# Escherichia coli K-12 membrane vesicles, sucrose gradient fraction 5 (1 to 282 of 1980)

Membranes from exponentially growing Escherichia coli K-12 MG1655 were separated on a sucrose density gradient into inner membrane (lighter) and outer membrane (denser) vesicles. This fifth fraction from the top lies toward the middle of the gradient.

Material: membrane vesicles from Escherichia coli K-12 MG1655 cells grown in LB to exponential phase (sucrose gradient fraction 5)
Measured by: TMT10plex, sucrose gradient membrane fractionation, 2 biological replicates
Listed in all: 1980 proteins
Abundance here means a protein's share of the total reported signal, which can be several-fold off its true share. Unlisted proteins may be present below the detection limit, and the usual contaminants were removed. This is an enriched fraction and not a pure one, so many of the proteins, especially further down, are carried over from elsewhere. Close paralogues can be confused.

rank	symbol	protein_id	name	amount (%)	usual_location
1	atpA	P0ABB0	ATP synthase subunit alpha	1.3	cell inner membrane
2	ftsH	P0AAI3	ATP-dependent zinc metalloprotease FtsH	1	cell inner membrane
3	aceE	P0AFG8	Pyruvate dehydrogenase E1 component	0.95	
4	ompA	P0A910	Outer membrane protein A	0.76	cell outer membrane
5	atpD	P0ABB4	ATP synthase subunit beta	0.75	cell inner membrane
6	narG	P09152	Respiratory nitrate reductase 1 alpha chain	0.72	cell membrane
7	ndh	P00393	Type II NADH:quinone oxidoreductase	0.66	cell inner membrane
8	secD	P0AG90	Protein translocase subunit SecD	0.63	cell inner membrane
9	rpsB	P0A7V0	Small ribosomal subunit protein uS2	0.62	
10	fdoG	P32176	Formate dehydrogenase-O major subunit	0.62	periplasm
11	ppiD	P0ADY1	Periplasmic chaperone PpiD	0.6	cell inner membrane
12	ompC	P06996	Outer membrane porin C	0.57	cell outer membrane
13	aceF	P06959	Dihydrolipoyllysine-residue acetyltransferase component of pyruvate dehydrogenase complex	0.57	
14	hflK	P0ABC7	Modulator of FtsH protease HflK	0.56	cell inner membrane
15	ompF	P02931	Outer membrane porin F	0.55	cell outer membrane
16	manX	P69797	PTS system mannose-specific EIIAB component	0.54	cytoplasm and cell inner membrane
17	acrB	P31224	Multidrug efflux pump subunit AcrB	0.53	cell inner membrane
18	bamA	P0A940	Outer membrane protein assembly factor BamA	0.52	cell outer membrane
19	sdhA	P0AC41	Succinate dehydrogenase flavoprotein subunit	0.48	cell inner membrane
20	tufA	P0CE47	Elongation factor Tu 1	0.47	cytoplasm and cell inner membrane
21	nuoC	P33599	NADH-quinone oxidoreductase subunit C/D	0.47	cytoplasm and cell inner membrane
22	atpF	P0ABA0	ATP synthase subunit b	0.45	cell inner membrane
23	plsB	P0A7A7	Glycerol-3-phosphate acyltransferase	0.44	cell inner membrane
24	yidC	P25714	Membrane protein insertase YidC	0.42	cell inner membrane
25	glpD	P13035	Aerobic glycerol-3-phosphate dehydrogenase	0.41	cytoplasm
26	frdA	P00363	Fumarate reductase flavoprotein subunit	0.41	cell inner membrane
27	rplE	P62399	Large ribosomal subunit protein uL5	0.41	
28	mgtA	P0ABB8	Magnesium-transporting ATPase, P-type 1	0.4	cell inner membrane
29	hflC	P0ABC3	Modulator of FtsH protease HflC	0.4	cell inner membrane
30	msbA	P60752	ATP-dependent lipid A-core flippase	0.39	cell inner membrane
31	ompT	P09169	Protease 7	0.38	cell outer membrane
32	atpG	P0ABA6	ATP synthase gamma chain	0.37	cell inner membrane
33	ydgA	P77804	Protein YdgA	0.36	cell inner membrane
34	mscK	P77338	Mechanosensitive channel MscK	0.36	cell inner membrane
35	cydA	P0ABJ9	Cytochrome bd-I ubiquinol oxidase subunit 1	0.36	cell inner membrane
36	pntA	P07001	NAD(P) transhydrogenase subunit alpha	0.35	cell inner membrane
37	fruA	P20966	PTS system fructose-specific EIIB'BC component	0.35	cell inner membrane
38	ptsG	P69786	PTS system glucose-specific EIICB component	0.34	cell inner membrane
39	lpdA	P0A9P0	Dihydrolipoyl dehydrogenase	0.34	cytoplasm and cell inner membrane
40	wzzB	P76372	Chain length determinant protein	0.34	cell inner membrane
41	fdnG	P24183	Formate dehydrogenase, nitrate-inducible, major subunit	0.33	periplasm
42	mrcB	P02919	Penicillin-binding protein 1B	0.33	cell inner membrane
43	narH	P11349	Respiratory nitrate reductase 1 beta chain	0.33	cell membrane
44	mrcA	P02918	Penicillin-binding protein 1A	0.33	cell inner membrane
45	mdoH	P62517	Glucans biosynthesis glucosyltransferase H	0.32	cell inner membrane
46	cyoA	P0ABJ1	Cytochrome bo(3) ubiquinol oxidase subunit 2	0.31	cell inner membrane
47	dacA	P0AEB2	D-alanyl-D-alanine carboxypeptidase DacA	0.31	cell inner membrane
48	acrA	P0AE06	Multidrug efflux pump subunit AcrA	0.31	cell inner membrane
49	nuoG	P33602	NADH-quinone oxidoreductase subunit G	0.31	cytoplasm and cell inner membrane
50	nuoI	P0AFD6	NADH-quinone oxidoreductase subunit I	0.3	cell inner membrane
51	secA	P10408	Protein translocase subunit SecA	0.3	cell inner membrane and cytoplasm
52	sdaC	P0AAD6	Serine transporter SdaC	0.3	cell inner membrane
53	wbbI	P37749	Beta-1,6-galactofuranosyltransferase WbbI	0.29	cytoplasm
54	aas	P31119	Bifunctional protein Aas	0.29	cell inner membrane
55	gcd	P15877	Quinoprotein glucose dehydrogenase	0.28	cell inner membrane
56	potA	P69874	Spermidine/putrescine import ATP-binding protein PotA	0.28	cell inner membrane
57	dacC	P08506	D-alanyl-D-alanine carboxypeptidase DacC	0.28	cell inner membrane
58	damX	P11557	Cell division protein DamX	0.27	cell inner membrane
59	glyS	P00961	Glycine--tRNA ligase beta subunit	0.27	cytoplasm
60	oppF	P77737	Oligopeptide transport ATP-binding protein OppF	0.27	cell inner membrane
61	secY	P0AGA2	Protein translocase subunit SecY	0.27	cell inner membrane
62	rplM	P0AA10	Large ribosomal subunit protein uL13	0.26	
63	lptD	P31554	LPS-assembly protein LptD	0.26	cell outer membrane
64	mdoB	P39401	Phosphoglycerol transferase I	0.26	cell inner membrane
65	rpoB	P0A8V2	DNA-directed RNA polymerase subunit beta	0.26	
66	fhuA	P06971	Ferrichrome outer membrane transporter/phage receptor	0.26	cell outer membrane
67	rne	P21513	Ribonuclease E	0.26	cytoplasm and cell inner membrane
68	dnaK	P0A6Y8	Chaperone protein DnaK	0.26	cytoplasm and cell inner membrane
69	btsT	P39396	Pyruvate/proton symporter BtsT	0.26	cell inner membrane
70	dmsA	P18775	Dimethyl sulfoxide reductase DmsA	0.25	cell membrane
71	rpsC	P0A7V3	Small ribosomal subunit protein uS3	0.25	
72	rplA	P0A7L0	Large ribosomal subunit protein uL1	0.25	
73	zntA	P37617	Zinc/cadmium/lead-transporting P-type ATPase	0.25	cell inner membrane
74	sdhB	P07014	Succinate dehydrogenase iron-sulfur subunit	0.25	cell inner membrane
75	tolC	P02930	Outer membrane protein TolC	0.25	cell outer membrane
76	pyrD	P0A7E1	Dihydroorotate dehydrogenase (quinone)	0.24	cell membrane
77	yajC	P0ADZ7	Sec translocon accessory complex subunit YajC	0.24	cell inner membrane
78	sohB	P0AG14	Probable protease SohB	0.24	cell inner membrane
79	ompX	P0A917	Outer membrane protein X	0.24	cell outer membrane
80	pqiB	P43671	Intermembrane transport protein PqiB	0.23	cell inner membrane
81	ffh	P0AGD7	Signal recognition particle protein	0.23	cytoplasm
82	rpsA	P0AG67	Small ribosomal subunit protein bS1	0.23	cytoplasm
83	ftsI	P0AD68	Peptidoglycan D,D-transpeptidase FtsI	0.23	cell inner membrane
84	adhE	P0A9Q7	Bifunctional aldehyde-alcohol dehydrogenase AdhE	0.23	
85	rpoC	P0A8T7	DNA-directed RNA polymerase subunit beta'	0.23	
86	malK	P68187	Maltose/maltodextrin import ATP-binding protein MalK	0.22	cell inner membrane
87	tnaA	P0A853	Tryptophanase	0.22	cytoplasm
88	rpsJ	P0A7R5	Small ribosomal subunit protein uS10	0.22	
89	pal	P0A912	Peptidoglycan-associated lipoprotein	0.22	cell outer membrane
90	glpT	P08194	Glycerol-3-phosphate transporter	0.22	cell inner membrane
91	yqjD	P64581	Uncharacterized protein YqjD	0.22	cell inner membrane
92	eptC	P0CB39	Phosphoethanolamine transferase EptC	0.21	cell inner membrane
93	cyoB	P0ABI8	Cytochrome bo(3) ubiquinol oxidase subunit 1	0.21	cell inner membrane
94	lldD	P33232	L-lactate dehydrogenase	0.21	cell inner membrane
95	fecA	P13036	Fe(3+) dicitrate transport protein FecA	0.21	cell outer membrane
96	mrdA	P0AD65	Peptidoglycan D,D-transpeptidase MrdA	0.21	cell inner membrane
97	pntB	P0AB67	NAD(P) transhydrogenase subunit beta	0.21	cell inner membrane
98	clpB	P63284	Chaperone protein ClpB	0.21	cytoplasm
99	tolA	P19934	Tol-Pal system protein TolA	0.21	cell inner membrane
100	tmaR	P0A8M6	Pole-localizer protein TmaR	0.2	cytoplasm
101	mukB	P22523	Chromosome partition protein MukB	0.2	cytoplasm and nucleoid
102	manZ	P69805	PTS system mannose-specific EIID component	0.2	cell inner membrane
103	oppD	P76027	Oligopeptide transport ATP-binding protein OppD	0.2	cell inner membrane
104	yfhM	P76578	Alpha-2-macroglobulin	0.2	cell inner membrane
105	zapG	P0ADW3	Z-ring associated protein G	0.2	cell inner membrane
106	dld	P06149	Quinone-dependent D-lactate dehydrogenase	0.2	cell inner membrane
107	treB	P36672	PTS system trehalose-specific EIIBC component	0.2	cell inner membrane
108	rplV	P61175	Large ribosomal subunit protein uL22	0.2	
109	arcB	P0AEC3	Aerobic respiration control sensor protein ArcB	0.19	cell inner membrane
110	bamB	P77774	Outer membrane protein assembly factor BamB	0.19	cell outer membrane
111	rcsD	P39838	Phosphotransferase RcsD	0.19	cell inner membrane
112	wbbK	P37751	Putative glycosyltransferase WbbK	0.19	cell inner membrane
113	wzzE	P0AG00	ECA polysaccharide chain length modulation protein	0.19	cell inner membrane
114	sppA	P08395	Protease 4	0.19	cell inner membrane
115	nuoF	P31979	NADH-quinone oxidoreductase subunit F	0.19	
116	yfgM	P76576	Ancillary SecYEG translocon subunit	0.19	cell inner membrane
117	fruB	P69811	Multiphosphoryl transfer protein	0.18	cytoplasm
118	gyrB	P0AES6	DNA gyrase subunit B	0.18	cytoplasm
119	metQ	P28635	D-methionine-binding lipoprotein MetQ	0.18	cell membrane
120	mltG	P28306	Endolytic murein transglycosylase	0.18	cell inner membrane
121	copA	Q59385	Copper-exporting P-type ATPase	0.18	cell inner membrane and cytoplasm
122	letB	P76272	Lipophilic envelope-spanning tunnel protein B	0.18	cell inner membrane
123	nagE	P09323	PTS system N-acetylglucosamine-specific EIICBA component	0.18	cell inner membrane
124	mtlA	P00550	PTS system mannitol-specific EIICBA component	0.18	cell inner membrane
125	pdeK	P37649	Probable cyclic di-GMP phosphodiesterase PdeK	0.18	cell membrane
126	cydD	P29018	Glutathione/L-cysteine transport system ATP-binding/permease protein CydD	0.18	cell inner membrane
127	gadC	P63235	Glutamate/gamma-aminobutyrate antiporter	0.18	cell inner membrane
128	fdoH	P0AAJ5	Formate dehydrogenase-O iron-sulfur subunit	0.18	cell membrane
129	fusA	P0A6M8	Elongation factor G	0.18	cytoplasm
130	rho	P0AG30	Transcription termination factor Rho	0.17	
131	rplJ	P0A7J3	Large ribosomal subunit protein uL10	0.17	
132	atpH	P0ABA4	ATP synthase subunit delta	0.17	cell inner membrane
133	mscM	P39285	Miniconductance mechanosensitive channel MscM	0.17	cell inner membrane
134	yadG	P36879	Uncharacterized ABC transporter ATP-binding protein YadG	0.17	
135	lepB	P00803	Signal peptidase I	0.17	cell inner membrane
136	emrA	P27303	Multidrug export protein EmrA	0.17	cell inner membrane
137	ydiJ	P77748	D-2-hydroxyglutarate dehydrogenase	0.17	
138	slyB	P0A905	Outer membrane lipoprotein SlyB	0.17	cell outer membrane
139	mglA	P0AAG8	Galactose/methyl galactoside import ATP-binding protein MglA	0.16	cell inner membrane
140	btuB	P06129	Vitamin B12 transporter BtuB	0.16	cell outer membrane
141	rpsD	P0A7V8	Small ribosomal subunit protein uS4	0.16	
142	yhjG	P37645	AsmA family protein YhjG	0.16	cell inner membrane
143	lon	P0A9M0	Lon protease	0.16	cytoplasm
144	mreC	P16926	Cell shape-determining protein MreC	0.16	cell inner membrane
145	nuoB	P0AFC7	NADH-quinone oxidoreductase subunit B	0.16	cell inner membrane
146	tamB	P39321	Translocation and assembly module subunit TamB	0.16	cell inner membrane
147	waaU	P27242	Putative lipopolysaccharide heptosyltransferase 4	0.16	
148	ftsN	P29131	Cell division protein FtsN	0.16	cell inner membrane
149	pstB	P0AAH0	Phosphate import ATP-binding protein PstB	0.16	cell inner membrane
150	lepA	P60785	Elongation factor 4	0.15	cell inner membrane
151	rplD	P60723	Large ribosomal subunit protein uL4	0.15	
152	rplO	P02413	Large ribosomal subunit protein uL15	0.15	
153	rbsA	P04983	Ribose import ATP-binding protein RbsA	0.15	cell inner membrane
154	rpmC	P0A7M6	Large ribosomal subunit protein uL29	0.15	
155	pitA	P0AFJ7	Low-affinity inorganic phosphate transporter PitA	0.15	cell inner membrane
156	nrdA	P00452	Ribonucleoside-diphosphate reductase 1 subunit alpha	0.15	
157	fadE	Q47146	Acyl-coenzyme A dehydrogenase	0.15	
158	rapA	P60240	RNA polymerase-associated protein RapA	0.15	
159	dcrB	P0AEE1	Inner membrane lipoprotein DcrB	0.15	cell membrane
160	wecG	P27836	UDP-N-acetyl-D-mannosaminuronic acid transferase	0.15	
161	infB	P0A705	Translation initiation factor IF-2	0.15	cytoplasm
162	yhiI	P37626	Uncharacterized protein YhiI	0.15	
163	lpoA	P45464	Penicillin-binding protein activator LpoA	0.15	cell outer membrane
164	rpsT	P0A7U7	Small ribosomal subunit protein bS20	0.15	
165	yrfF	P45800	Putative membrane protein IgaA homolog	0.15	cell inner membrane
166	lptG	P0ADC6	Lipopolysaccharide export system permease protein LptG	0.14	cell inner membrane
167	hemY	P0ACB7	Protein HemY	0.14	cell inner membrane
168	tig	P0A850	Trigger factor	0.14	cytoplasm
169	bamC	P0A903	Outer membrane protein assembly factor BamC	0.14	cell outer membrane
170	htpG	P0A6Z3	Chaperone protein HtpG	0.14	cytoplasm and cell inner membrane
171	kbp	P0ADE6	Potassium binding protein Kbp	0.14	cytoplasm
172	hemX	P09127	Protein HemX	0.14	cell inner membrane
173	secF	P0AG93	Protein translocase subunit SecF	0.14	cell inner membrane
174	rodZ	P27434	Cytoskeleton protein RodZ	0.14	cell inner membrane
175	nupC	P0AFF2	Nucleoside permease NupC	0.14	cell inner membrane
176	ftsY	P10121	Signal recognition particle receptor FtsY	0.14	cell inner membrane and cytoplasm
177	rpmB	P0A7M2	Large ribosomal subunit protein bL28	0.14	
178	ygiM	P0ADT8	Uncharacterized protein YgiM	0.14	membrane
179	mdtE	P37636	Multidrug resistance protein MdtE	0.13	cell inner membrane
180	ftsZ	P0A9A6	Cell division protein FtsZ	0.13	cytoplasm
181	rplT	P0A7L3	Large ribosomal subunit protein bL20	0.13	
182	dacB	P24228	D-alanyl-D-alanine carboxypeptidase DacB	0.13	periplasm
183	oppC	P0AFH6	Oligopeptide transport system permease protein OppC	0.13	cell inner membrane
184	tsx	P0A927	Nucleoside-specific channel-forming protein Tsx	0.13	cell outer membrane
185	djlA	P31680	Co-chaperone protein DjlA	0.13	cell inner membrane
186	rsxC	P77611	Ion-translocating oxidoreductase complex subunit C	0.13	cell inner membrane
187	rpoD	P00579	RNA polymerase sigma factor RpoD	0.13	cytoplasm
188	clpA	P0ABH9	ATP-dependent Clp protease ATP-binding subunit ClpA	0.13	
189	asmA	P28249	Protein AsmA	0.13	cell inner membrane
190	gatZ	P0C8J8	D-tagatose-1,6-bisphosphate aldolase subunit GatZ	0.13	
191	rhlB	P0A8J8	ATP-dependent RNA helicase RhlB	0.12	cytoplasm
192	waaS	P27126	Lipopolysaccharide core biosynthesis protein WaaS	0.12	
193	yibN	P0AG27	Uncharacterized protein YibN	0.12	
194	alaS	P00957	Alanine--tRNA ligase	0.12	cytoplasm
195	ybdG	P0AAT4	Mechanosensing system component YbdG	0.12	cell inner membrane
196	waaJ	P27129	Lipopolysaccharide 1,2-glucosyltransferase	0.12	cell inner membrane
197	groEL	P0A6F5	Chaperonin GroEL	0.12	cytoplasm
198	envC	P37690	Murein hydrolase activator EnvC	0.12	periplasm
199	atpB	P0AB98	ATP synthase subunit a	0.12	cell inner membrane
200	feoB	P33650	Fe(2+) transporter FeoB	0.12	cell inner membrane
201	pflB	P09373	Formate acetyltransferase 1	0.12	cytoplasm
202	lamB	P02943	Maltoporin	0.12	cell outer membrane
203	fadL	P10384	Long-chain fatty acid transport protein	0.12	cell outer membrane
204	lolC	P0ADC3	Lipoprotein-releasing system transmembrane protein LolC	0.12	cell inner membrane
205	ftsX	P0AC30	Cell division protein FtsX	0.12	cell inner membrane
206	rplF	P0AG55	Large ribosomal subunit protein uL6	0.12	
207	rmuC	P0AG71	DNA recombination protein RmuC	0.12	
208	ubiB	P0A6A0	Probable protein kinase UbiB	0.12	cell inner membrane
209	srlE	P56580	PTS system glucitol/sorbitol-specific EIIB component	0.12	cell inner membrane
210	elaB	P0AEH5	Protein ElaB	0.12	cell inner membrane
211	acnB	P36683	Aconitate hydratase B	0.12	
212	purA	P0A7D4	Adenylosuccinate synthetase	0.12	cytoplasm
213	yhdP	P46474	Intermembrane phospholipid transporter YhdP	0.12	cell inner membrane
214	purB	P0AB89	Adenylosuccinate lyase	0.12	
215	der	P0A6P5	GTPase Der	0.12	
216	mreB	P0A9X4	Cell shape-determining protein MreB	0.12	cytoplasm
217	ybhG	P75777	UPF0194 membrane protein YbhG	0.12	periplasm
218	ycbZ	P75867	Putative Lon protease homolog	0.12	
219	ettA	P0A9W3	Energy-dependent translational throttle protein EttA	0.12	cytoplasm
220	mscS	P0C0S1	Small-conductance mechanosensitive channel	0.12	cell inner membrane
221	clsA	P0A6H8	Cardiolipin synthase A	0.11	cell inner membrane
222	pyrG	P0A7E5	CTP synthase	0.11	cytoplasm
223	ybjX	P75829	Uncharacterized protein YbjX	0.11	
224	yfdI	P76507	Uncharacterized protein YfdI	0.11	cell membrane
225	dnaA	P03004	Chromosomal replication initiator protein DnaA	0.11	cytoplasm and nucleoid
226	accC	P24182	Biotin carboxylase	0.11	
227	bamD	P0AC02	Outer membrane protein assembly factor BamD	0.11	cell outer membrane
228	rpsE	P0A7W1	Small ribosomal subunit protein uS5	0.11	
229	psd	P0A8K1	Phosphatidylserine decarboxylase proenzyme	0.11	cell membrane
230	fadJ	P77399	Fatty acid oxidation complex subunit alpha	0.11	cytoplasm
231	wbbJ	P37750	Putative lipopolysaccharide biosynthesis O-acetyl transferase WbbJ	0.11	
232	minD	P0AEZ3	Septum site-determining protein MinD	0.11	cell inner membrane
233	TYPA	P32132	GTP-binding protein TypA/BipA	0.11	
234	dolP	P64596	Outer membrane lipoprotein DolP	0.11	cell outer membrane
235	fliF	P25798	Flagellar M-ring protein	0.11	cell inner membrane and bacterial flagellum basal body
236	ydcL	P64451	Uncharacterized lipoprotein YdcL	0.11	cell membrane
237	degP	P0C0V0	Periplasmic serine endoprotease DegP	0.11	cell inner membrane
238	mdtF	P37637	Multidrug resistance protein MdtF	0.11	cell inner membrane
239	ftsK	P46889	DNA translocase FtsK	0.11	cell inner membrane
240	rpsH	P0A7W7	Small ribosomal subunit protein uS8	0.11	
241	rpsG	P02359	Small ribosomal subunit protein uS7	0.11	
242	nanT	P41036	Sialic acid transporter NanT	0.11	cell inner membrane
243	sdaB	P30744	L-serine dehydratase 2	0.11	
244	ptsI	P08839	Phosphoenolpyruvate-protein phosphotransferase	0.11	cytoplasm
245	yfdH	P77293	Prophage bactoprenol glucosyl transferase homolog	0.11	cell inner membrane
246	rseP	P0AEH1	Regulator of sigma-E protease RseP	0.11	cell inner membrane
247	malF	P02916	Maltose/maltodextrin transport system permease protein MalF	0.11	cell inner membrane
248	rplC	P60438	Large ribosomal subunit protein uL3	0.11	
249	cydC	P23886	Glutathione/L-cysteine transport system ATP-binding/permease protein CydC	0.11	cell inner membrane
250	recA	P0A7G6	Protein RecA	0.11	cytoplasm
251	ybaL	P39830	Putative cation/proton antiporter YbaL	0.11	cell inner membrane
252	lptE	P0ADC1	LPS-assembly lipoprotein LptE	0.11	cell outer membrane
253	tolQ	P0ABU9	Tol-Pal system protein TolQ	0.11	cell inner membrane
254	qmcA	P0AA53	Protein QmcA	0.1	cell inner membrane
255	dadA	P0A6J5	D-amino acid dehydrogenase	0.1	cell inner membrane
256	ftsE	P0A9R7	Cell division ATP-binding protein FtsE	0.1	cell inner membrane
257	yicH	P31433	AsmA family protein YicH	0.1	cell inner membrane
258	waaA	P0AC75	3-deoxy-D-manno-octulosonic acid transferase	0.1	cell inner membrane
259	oppB	P0AFH2	Oligopeptide transport system permease protein OppB	0.1	cell inner membrane
260	cydB	P0ABK2	Cytochrome bd-I ubiquinol oxidase subunit 2	0.1	cell inner membrane
261	murG	P17443	UDP-N-acetylglucosamine--N-acetylmuramyl-(pentapeptide) pyrophosphoryl-undecaprenol N-acetylglucosamine transferase	0.1	cell inner membrane
262	proP	P0C0L7	Proline/betaine transporter	0.1	cell inner membrane
263	pssA	P23830	CDP-diacylglycerol--serine O-phosphatidyltransferase PssA	0.1	cytoplasm and cell inner membrane
264	nusG	P0AFG0	Transcription termination/antitermination protein NusG	0.1	
265	uup	P43672	ATP-binding protein Uup	0.1	cytoplasm
266	lptB	P0A9V1	Lipopolysaccharide export system ATP-binding protein LptB	0.1	cytoplasm and cell inner membrane
267	macA	P75830	Macrolide export protein MacA	0.099	cell inner membrane
268	lolB	P61320	Outer-membrane lipoprotein LolB	0.098	cell outer membrane
269	glnQ	P10346	Glutamine transport ATP-binding protein GlnQ	0.098	cell inner membrane
270	rcsC	P0DMC5	Sensor histidine kinase RcsC	0.098	cell inner membrane
271	lhgD	P37339	L-2-hydroxyglutarate dehydrogenase	0.098	cell inner membrane
272	pta	P0A9M8	Phosphate acetyltransferase	0.097	cytoplasm
273	osmE	P0ADB1	Osmotically-inducible putative lipoprotein OsmE	0.097	cell inner membrane
274	narX	P0AFA2	Nitrate/nitrite sensor protein NarX	0.097	cell inner membrane
275	ubiA	P0AGK1	4-hydroxybenzoate octaprenyltransferase	0.095	cell inner membrane
276	mfd	P30958	Transcription-repair-coupling factor	0.095	cytoplasm
277	yghJ	P0CK95	Putative lipoprotein AcfD homolog	0.094	cell inner membrane
278	pqqU	P76115	Pyrroloquinoline quinone transporter	0.094	cell outer membrane
279	clpX	P0A6H1	ATP-dependent Clp protease ATP-binding subunit ClpX	0.094	
280	rplS	P0A7K6	Large ribosomal subunit protein bL19	0.093	
281	gatC	P69831	PTS system galactitol-specific EIIC component	0.093	cell inner membrane
282	pepA	P68767	Cytosol aminopeptidase	0.093	

Inner membrane proteins such as ATP synthase, FtsH, NarG and SecD still rank highest, but outer membrane proteins including OmpA, OmpC, OmpF and BamA now sit among the top, as expected for a transition zone. Some hybrid vesicles and partially separated membranes are likely in this part of the gradient.